**Arabidopsis thaliana SCY1 (Preprotein translocase subunit SCY1, chloroplastic)**

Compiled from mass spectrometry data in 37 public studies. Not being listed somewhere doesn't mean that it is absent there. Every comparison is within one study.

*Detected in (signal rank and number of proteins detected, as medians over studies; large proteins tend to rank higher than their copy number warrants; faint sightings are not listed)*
rosette  rank 840 of 4600 (2 studies, 680 to 1000)
leaf  rank 1000 of 2900 (4 studies, 920 to 1600)
shoot  rank 1500 of 5200 (4 studies, 680 to 3000)
seedling  rank 1500 of 4100 (12 studies, middle half 1300 to 2200)
whole plant  rank 1800 of 4600 (3 studies, 1700 to 1900)
seedling (Arabidopsis thaliana with Actinacidiphila bryophytorum)  rank 1400 of 2400 (1 study)
seedling (Arabidopsis thaliana with Actinacidiphila cocklensis)  rank 1500 of 2400 (1 study)
leaf epidermis (Arabidopsis thaliana with Fusarium graminearum)  rank 2400 of 3600 (1 study)
root  rank 3500 of 5500 (2 studies, 2600 to 4500)
seed  rank 5400 of 7800 (1 study)

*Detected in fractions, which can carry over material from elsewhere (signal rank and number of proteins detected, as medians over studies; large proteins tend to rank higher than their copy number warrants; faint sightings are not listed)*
shoot, thylakoids  rank 220 of 2600 (1 study)
leaf, thylakoid BN-PAGE band 3  rank 93 of 380 (1 study)
leaf, thylakoid BN-PAGE band 1  rank 100 of 460 (1 study)
leaf, thylakoid BN-PAGE band 2  rank 120 of 440 (1 study)
thylakoid, stroma lamellae  rank 120 of 410 (1 study)
leaf, thylakoid membranes  rank 290 of 1100 (3 studies, 280 to 530)
leaf, chloroplasts  rank 330 of 1400 (1 study)
chloroplasts  rank 950 of 3700 (1 study)

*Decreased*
seeds of Arabidopsis thaliana accession Cvi-0 | imbibed (48 h) vs after-ripened seeds, monosomal fraction | quantified only in Cvi AR mono (n=3)
seeds of Arabidopsis thaliana accession Cvi-0 vs seeds of Arabidopsis thaliana accession Col-0 | Cvi-0 vs Col-0, imbibed seeds, polysomal fraction | 2-fold (n=3)
seedlings of Arabidopsis thaliana Col-0 | gun1-101 clpc1 double mutant (20 days) vs wild type (11 days) | 1.9-fold (n=3)
3-day-old Arabidopsis thaliana seedlings | bpg2 mutant with heterozygous uS10c deletion vs wild type | 17-fold (n=3)
seedlings of Arabidopsis thaliana Col-0 | 150 mM NaCl for 2 days vs untreated, in Col-0 | 3.3-fold (n=3)
6-day-old Arabidopsis thaliana Col-0 seedlings | lincomycin vs untreated, in Col-0 | 23-fold (n=3)
6-day-old Arabidopsis thaliana gun1-102 mutant seedlings | lincomycin vs untreated, in gun1-102 mutant | 8-fold (n=3)
whole Arabidopsis thaliana plants | var1-1 mutant vs wild type, under cold stress at 12 °C | 3.3-fold (n=3)
Arabidopsis thaliana Col-0 plants | nitrogen starvation vs control with nitrogen | 4.8-fold (n=4)

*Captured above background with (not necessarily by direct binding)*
anti-GFP pull-downs from three-week-old Arabidopsis thaliana plants | SWP73B-YFP pull-down vs YFP-only control | quantified only in SWP73B bait (n=6)
streptavidin pull-downs from biotin-treated Arabidopsis thaliana seedlings expressing TurboID fusions | RSB-TurboID pull-down vs YFP-TurboID control | quantified only in RSB-TD (n=3)